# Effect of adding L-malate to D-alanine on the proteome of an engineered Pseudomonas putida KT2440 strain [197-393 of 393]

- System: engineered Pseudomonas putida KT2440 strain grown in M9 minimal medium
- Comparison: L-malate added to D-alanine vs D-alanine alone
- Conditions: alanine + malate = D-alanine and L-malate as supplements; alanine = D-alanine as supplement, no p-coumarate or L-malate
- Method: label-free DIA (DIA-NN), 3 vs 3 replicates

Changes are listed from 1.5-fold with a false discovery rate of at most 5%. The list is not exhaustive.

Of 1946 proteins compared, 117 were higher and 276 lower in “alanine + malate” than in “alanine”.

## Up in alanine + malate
- PP_3598 gamma-glutamyl-gamma-aminobutyrate hydrolase; 1.7×, 3/3 agree
- PP_4770 DUF2076 domain-containing protein; 1.7×, 3/3 agree
- rpe Ribulose-phosphate 3-epimerase; 1.7×, 3/3 agree
- eda 2-dehydro-3-deoxy-phosphogluconate aldolase; 1.7×, 3/3 agree
- fadB Fatty acid oxidation complex subunit alpha; 1.7×, 3/3 agree
- PP_2064 Multidrug efflux RND membrane fusion protein; 1.7×, 3/3 agree
- PP_0909 Imelysin-like domain-containing protein; 1.7×, 3/3 agree
- mrcA Penicillin-binding protein 1A; 1.7×, 3/3 agree
- ccoO-I Cytochrome c oxidase subunit, cbb3-type; 1.7×, 3/3 agree
- PP_4259 Iron-sulfur cluster-binding protein; 1.6×, 3/3 agree
- mutL DNA mismatch repair protein MutL; 1.6×, 3/3 agree
- regA Photosynthetic apparatus regulatory protein RegA; 1.6×, 3/3 agree
- mlaD Phospholipid ABC transporter binding protein; 1.6×, 3/3 agree
- PP_3534 Transcriptional regulator, LysR family; 1.6×, 3/3 agree
- ydfG 3-hydroxy acid dehydrogenase, NADP-dependent / malonic semialdehyde reductase; 1.6×, 3/3 agree
- PP_1289 UPF0246 protein PP_1289; 1.6×, 3/3 agree
- actP-I Cation/acetate symporter ActP; 1.6×, 3/3 agree
- sdhD Succinate dehydrogenase hydrophobic membrane anchor subunit; 1.6×, 3/3 agree
- mutS DNA mismatch repair protein MutS; 1.6×, 3/3 agree
- metR-I HTH-type transcriptional regulator MetR; 1.6×, 3/3 agree
- PP_4570 Aspartyl/asparaginy/proline hydroxylase domain-containing protein; 1.6×, 3/3 agree
- rplT Large ribosomal subunit protein bL20; 1.5×, 3/3 agree
- ccoP-I Cbb3-type cytochrome c oxidase subunit; 1.5×, 3/3 agree
- PP_3825 DUF1883 domain-containing protein; 1.5×, 3/3 agree
- pyrR Pyrimidine operon regulatory protein/uracil phosphoribosyltransferase; 1.5×, 3/3 agree
- rph Ribonuclease PH; 1.5×, 3/3 agree
- panC Pantothenate synthetase; 1.5×, 3/3 agree
- PP_0855 Ancillary SecYEG translocon subunit; 1.5×, 3/3 agree
- mupP N-acetylmuramic acid 6-phosphate phosphatase; 1.5×, 3/3 agree
- sdhA Succinate dehydrogenase flavoprotein subunit; 1.5×, 3/3 agree
- puuB Gamma-glutamylputrescine oxidase; 1.5×, 3/3 agree
- trx-2; 1.5×, 3/3 agree
- ttcA tRNA-cytidine(32) 2-sulfurtransferase; 1.5×, 3/3 agree
- ubiK Ubiquinone biosynthesis accessory factor UbiK; 1.5×, 3/3 agree

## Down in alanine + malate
- PP_2874 Uncharacterized protein; 3.3×, 2/2 agree
- PP_5210 Alcohol dehydrogenase, zinc-containing; 3.2×, 3/3 agree
- quiA Quinate dehydrogenase (Quinone); 3.2×, 3/3 agree
- PP_3140 Glycosyl transferase, group 2 family protein; 3.2×, 3/3 agree
- PP_4197 Transcriptional regulator, GntR family; 3.2×, 3/3 agree
- PP_4785 Sel1 repeat family protein; 3.1×, 3/3 agree
- PP_3622 Isoquinoline 1-oxidoreductase, beta subunit; 3.1×, 3/3 agree
- PP_4393 Chemotaxis protein; 3.1×, 3/3 agree
- ohr Organic hydroperoxide resistance protein; 3.1×, 3/3 agree
- quiP Acyl-homoserine lactone acylase QuiP; 3.1×, 3/3 agree
- cbcX Choline / betaine / carnitine ABC transporter-substrate binding protein; 3.1×, 3/3 agree
- hupA DNA-binding protein HU-alpha; 3.1×, 3/3 agree
- PP_5252 Amidohydrolase 3 domain-containing protein; 3×, 3/3 agree
- rbsB Ribose ABC transporter, periplasmic ribose-binding subunit; 3×, 3/3 agree
- ydcT Predicted polyamine ABC transporter, ATP-binding protein; 3×, 3/3 agree
- PP_4115 Uncharacterized protein; 3×, 3/3 agree
- fruB phosphoenolpyruvate--protein phosphotransferase; 2.9×, 3/3 agree
- ispF 2-C-methyl-D-erythritol 2,4-cyclodiphosphate synthase; 2.9×, 3/3 agree
- cobN Cobaltochelatase subunit CobN; 2.9×, 3/3 agree
- PP_4054 DUF2934 domain-containing protein; 2.9×, 3/3 agree
- PP_2354 histidine kinase; 2.8×, 3/3 agree
- PP_1722 ABC transporter, ATP-binding protein; 2.8×, 3/3 agree
- PP_3431 ThiJ/PfpI family protein; 2.8×, 3/3 agree
- PP_3134 Transferase; 2.8×, 3/3 agree
- PP_4586 M61 glycyl aminopeptidase; 2.8×, 2/2 agree
- glgE Alpha-1,4-glucan:maltose-1-phosphate maltosyltransferase; 2.7×, 3/3 agree
- cadA-III P-type Zn(2+) transporter; 2.7×, 3/3 agree
- PP_1792 Glycosyl transferase, group 2 family protein; 2.7×, 3/3 agree
- pydP PydP transporter, NCS1 nucleoside transporter family; 2.7×, 3/3 agree
- PP_3019 Carbon-nitrogen hydrolase family protein; 2.6×, 3/3 agree
- braC; 2.6×, 3/3 agree
- gcvP2 Glycine dehydrogenase (decarboxylating) 2; 2.6×, 3/3 agree
- fusB Elongation factor G 2; 2.6×, 3/3 agree
- xdhA Xanthine dehydrogenase subunit XdhA; 2.6×, 2/2 agree
- PP_4421 Aminotransferase; 2.6×, 3/3 agree
- ycaC-I Hydrolase; 2.6×, 3/3 agree
- PP_1510 Carboxyvinyl-carboxyphosphonate phosphorylmutase; 2.6×, 3/3 agree
- braF; 2.6×, 3/3 agree
- PP_0215 Response regulator; 2.5×, 3/3 agree
- PP_1204 Lipoprotein; 2.5×, 3/3 agree
- ccoP-II Cbb3-type cytochrome c oxidase subunit; 2.5×, 3/3 agree
- PP_2306 Lipoprotein; 2.5×, 3/3 agree
- PP_1372 AAA+ ATPase domain-containing protein; 2.5×, 3/3 agree
- acsA2 Acetyl-coenzyme A synthetase 2; 2.5×, 3/3 agree
- PP_2130 Soluble lytic transglycosylase; 2.5×, 3/3 agree
- acnA; 2.4×, 3/3 agree
- copA; 2.4×, 3/3 agree
- PP_3087 UvrABC system protein A; 2.3×, 2/2 agree
- mqo3 Probable malate:quinone oxidoreductase 3; 2.3×, 3/3 agree
- PP_1786 Glycosyl transferase; 2.3×, 3/3 agree
- PP_2065 Multidrug efflux RND transporter; 2.3×, 3/3 agree
- PP_4669 OmpA family protein; 2.3×, 3/3 agree
- PP_1795 Uncharacterized protein; 2.3×, 3/3 agree
- dapF Diaminopimelate epimerase; 2.3×, 3/3 agree
- PP_4593 DUF465 domain-containing protein; 2.3×, 3/3 agree
- rlmH Ribosomal RNA large subunit methyltransferase H; 2.3×, 2/2 agree
- PP_2213 Acyl-CoA synthetase; 2.3×, 3/3 agree
- ansB Glutaminase-asparaginase; 2.3×, 3/3 agree
- PP_1721 Phosphoserine phosphatase; 2.3×, 3/3 agree
- PP_3097 Type VI secretion system baseplate subunit TssF; 2.2×, 3/3 agree
- PP_4748 Amino acid ABC transporter, periplasmic amino acid-binding protein; 2.2×, 3/3 agree
- coaBC; 2.2×, 3/3 agree
- cspD Cold shock-like protein CspD; 2.2×, 3/3 agree
- hyi Hydroxypyruvate isomerase; 2.2×, 2/2 agree
- PP_4981 UPF0312 protein PP_4981; 2.2×, 3/3 agree
- PP_3128 non-specific protein-tyrosine kinase; 2.2×, 3/3 agree
- murB UDP-N-acetylenolpyruvoylglucosamine reductase; 2.2×, 3/3 agree
- PP_3093 Type VI secretion system baseplate subunit TssK; 2.2×, 3/3 agree
- PP_2422 Carboxymuconolactone decarboxylase-like domain-containing protein; 2.2×, 3/3 agree
- PP_2507 Oxidoreductase, short-chain dehydrogenase/reductase family; 2.2×, 3/3 agree
- rpoS RNA polymerase sigma factor RpoS; 2.2×, 3/3 agree
- PP_0777 Glutathione peroxidase; 2.2×, 3/3 agree
- PP_4923 Outer membrane efflux protein; 2.1×, 2/2 agree
- cheW; 2.1×, 3/3 agree
- PP_3100 Type VI secretion protein; 2.1×, 3/3 agree
- PP_3602 2,5-dioxovalerate dehydrogenase; 2.1×, 3/3 agree
- PP_2292 Uncharacterized protein; 2.1×, 3/3 agree
- ypfJ Zinc metalloprotease; 2.1×, 3/3 agree
- aroK Shikimate kinase; 2.1×, 3/3 agree
- PP_0335 Glutathione S-transferase family protein; 2×, 3/3 agree
- bkdB Dihydrolipoamide acetyltransferase component of pyruvate dehydrogenase complex; 2×, 3/3 agree
- chrR Quinone reductase; 2×, 3/3 agree
- PP_1686 Glutathione peroxidase; 2×, 3/3 agree
- cysP; 2×, 3/3 agree
- PP_3984 Transposase; 2×, 3/3 agree
- PP_3822 Cytochrome c family protein; 2×, 3/3 agree
- PP_1184 Dienelactone hydrolase family protein; 2×, 3/3 agree
- tpiA Triosephosphate isomerase; 2×, 3/3 agree
- pprA; 2×, 3/3 agree
- bkdA2; 2×, 3/3 agree
- kup Probable potassium transport system protein Kup; 2×, 3/3 agree
- PP_5395 N(4)-bis(aminopropyl)spermidine synthase C-terminal domain-containing protein; 2×, 3/3 agree
- fadBA 3-hydroxyacyl-CoA dehydrogenase type-2; 2×, 3/3 agree
- metK S-adenosylmethionine synthase; 1.9×, 3/3 agree
- PP_4704 DUF748 domain-containing protein; 1.9×, 3/3 agree
- PP_0020 Uncharacterized protein; 1.9×, 3/3 agree
- PP_3249 Oxidoreductase; 1.9×, 3/3 agree
- PP_3491 3-hydroxyisobutyryl-CoA hydrolase; 1.9×, 3/3 agree
- PP_3090 OmpA domain protein; 1.9×, 3/3 agree
- PP_4314 CENP-V/GFA domain-containing protein; 1.9×, 3/3 agree
- pydX dihydrouracil dehydrogenase (NAD(+)); 1.9×, 3/3 agree
- PP_1121 OmpA family protein; 1.9×, 3/3 agree
- purA Adenylosuccinate synthetase; 1.9×, 3/3 agree
- clpV Protein ClpV1; 1.9×, 3/3 agree
- sbp-I Sulfate ABC transporter; 1.9×, 3/3 agree
- PP_3092 Type IV / VI secretion system DotU domain-containing protein; 1.9×, 3/3 agree
- lipA Lipoyl synthase; 1.9×, 3/3 agree
- PP_5007 Polyhydroxyalkanoate granule-associated protein GA2; 1.8×, 3/3 agree
- pydA dihydrouracil dehydrogenase (NAD(+)); 1.8×, 3/3 agree
- hinT Aminoacyl-adenylate hydrolase/purine nucleoside phosphoramidase; 1.8×, 3/3 agree
- katG Catalase-peroxidase; 1.8×, 3/3 agree
- PP_0064 Uncharacterized protein; 1.8×, 3/3 agree
- ruvB Holliday junction branch migration complex subunit RuvB; 1.8×, 3/3 agree
- PP_5024 Amino acid ABC transporter, periplasmic amino acid-binding protein; 1.8×, 3/3 agree
- lpdV Dihydrolipoyl dehydrogenase; 1.8×, 3/3 agree
- ccoN-II cytochrome-c oxidase; 1.8×, 3/3 agree
- ppkB ADP/GDP-polyphosphate phosphotransferase; 1.8×, 3/3 agree
- mccB Methylcrotonyl-CoA carboxylase biotin-containing subunit beta; 1.8×, 3/3 agree
- rbsR DNA-binding transcriptional repressor; 1.8×, 3/3 agree
- PP_0202 CBS domain-containing protein; 1.8×, 3/3 agree
- thiC Phosphomethylpyrimidine synthase; 1.8×, 3/3 agree
- pqqB Coenzyme PQQ synthesis protein B; 1.7×, 3/3 agree
- patD Medium chain aldehyde dehydrogenase; 1.7×, 3/3 agree
- prpD 2-methylcitrate dehydratase; 1.7×, 3/3 agree
- mucB Sigma factor AlgU regulatory protein MucB; 1.7×, 3/3 agree
- ptxS HTH-type transcriptional regulator PtxS; 1.7×, 3/3 agree
- glpK Glycerol kinase; 1.7×, 3/3 agree
- mccA Biotin carboxylase; 1.7×, 3/3 agree
- hpd 4-hydroxyphenylpyruvate dioxygenase; 1.7×, 3/3 agree
- puuD Uricase/urate oxidase; 1.7×, 3/3 agree
- sspA Stringent starvation protein A; 1.7×, 3/3 agree
- PP_3088 ImpA N-terminal domain-containing protein; 1.7×, 3/3 agree
- davT 5-aminovalerate aminotransferase DavT; 1.7×, 3/3 agree
- ltaE L-threonine aldolase; 1.6×, 3/3 agree
- ygaU Potassium binding protein Kbp; 1.6×, 3/3 agree
- dppA-II Dipeptide ABC transporter-periplasmic binding protein; 1.6×, 3/3 agree
- PP_1232 Putative beta-barrel assembly-enhancing protease; 1.6×, 3/3 agree
- PP_2233 Hydrolase, isochorismatase family; 1.6×, 3/3 agree
- icd Isocitrate dehydrogenase [NADP]; 1.6×, 3/3 agree
- fadD-II Long-chain-fatty-acid--CoA ligase; 1.6×, 3/3 agree
- rmlA; 1.6×, 3/3 agree
- PP_2307 CHAD domain-containing protein; 1.6×, 3/3 agree
- PP_3823 Cytochrome c-type protein; 1.6×, 3/3 agree
- PP_4448 Helicase HerA central domain-containing protein; 1.6×, 3/3 agree
- tas Protein tas; 1.6×, 3/3 agree
- gcvH1 Glycine cleavage system H protein 1; 1.6×, 3/3 agree
- PP_3091 ImcF-like family protein; 1.6×, 3/3 agree
- bioB Biotin synthase; 1.6×, 3/3 agree
- dppA-III Dipeptide ABC transporter-periplasmic binding protein; 1.6×, 3/3 agree
- PP_1791 Aldolase/synthase; 1.6×, 3/3 agree
- PP_0018 TIGR04255 family protein; 1.6×, 3/3 agree
- cheB1 Protein-glutamate methylesterase/protein-glutamine glutaminase of group 1 operon; 1.6×, 3/3 agree
- PP_0886 DUF541 domain-containing protein; 1.5×, 3/3 agree
- PP_3104 Uncharacterized protein; 1.5×, 3/3 agree
- PP_3108 Rhs-related protein; 1.5×, 3/3 agree
- PP_5232 Transcriptional regulator SutA RNAP-binding domain-containing protein; 1.5×, 3/3 agree
- PP_4851 Phosphate starvation-inducible protein, PSIF; 1.5×, 3/3 agree
- PP_4780 Acyl-CoA dehydrogenase; 1.5×, 3/3 agree
- bkdA1; 1.5×, 3/3 agree
- ihfA Integration host factor subunit alpha; 1.5×, 3/3 agree
- xdhB Xanthine dehydrogenase subunit XdhB; 1.5×, 3/3 agree
- yciO Maturation enzyme; 1.5×, 3/3 agree
- PP_3742 Glutathione S-transferase family protein; 1.5×, 3/3 agree